Title: RIA1 – Ribosome assembly protein 1, Saccharomyces cerevisiae

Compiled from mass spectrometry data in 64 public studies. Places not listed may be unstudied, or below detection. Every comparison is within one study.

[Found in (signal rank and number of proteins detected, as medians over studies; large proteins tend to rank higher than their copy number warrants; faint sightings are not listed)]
- cultured cells | no. 1300 of 3300 (59 studies, middle half 1000 to 1700)

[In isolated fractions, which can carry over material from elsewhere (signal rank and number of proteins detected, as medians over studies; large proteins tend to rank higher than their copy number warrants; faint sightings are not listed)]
- cultured cells, ribosomes | no. 330 of 1900 (1 study)
- cultured cells, insoluble fraction | no. 890 of 3300 (1 study)

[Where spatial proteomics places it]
- cytosol | yeast cells

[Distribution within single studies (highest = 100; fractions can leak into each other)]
- fractions of cultured cells: cytosol 100, 78,000 g pellet 58, 24,000 g pellet 30, 1,000 g pellet 29, down to 6,000 g pellet 16

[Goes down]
- psr1 psr2 double deletion vs wild type — Saccharomyces cerevisiae P1 strain colonies grown 4 days on GMA medium — 1.5× (n=3)
- nitrogen limitation (C/N 30) vs carbon limitation — Saccharomyces cerevisiae chemostat cultures at dilution rate 0.2 per hour — 1.3× (n=2)
- nitrogen limitation (C/N 50) vs carbon limitation — Saccharomyces cerevisiae chemostat cultures at dilution rate 0.2 per hour — 1.5× (n=2)
- NatB catalytic subunit (naa20) knockout vs wild type, both in synthetic complete medium at 30 °C — BY4741 yeast cells — 3.7× (n=4)

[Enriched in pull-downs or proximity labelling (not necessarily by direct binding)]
- GFP-Sgt1 pull-down vs GFP alone, after heat shock at 42 °C for 30 min — anti-GFP pull-downs from Saccharomyces cerevisiae cells expressing GFP or GFP-Sgt1 — 2.2× (n=4)

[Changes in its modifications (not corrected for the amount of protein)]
- S430 phosphorylation (P53893): starvation vs exponential growth — Saccharomyces cerevisiae BY4741 cells — 1.6× higher (n=2)
- S431 phosphorylation (P53893): starvation vs exponential growth — Saccharomyces cerevisiae BY4741 cells — 16× higher (n=2)
- T483 phosphorylation (P53893): rapamycin for 1 h vs untreated, in npr1 deletion cells — Saccharomyces cerevisiae cells grown in synthetic dextrose complete medium — 1.5× higher (n=3)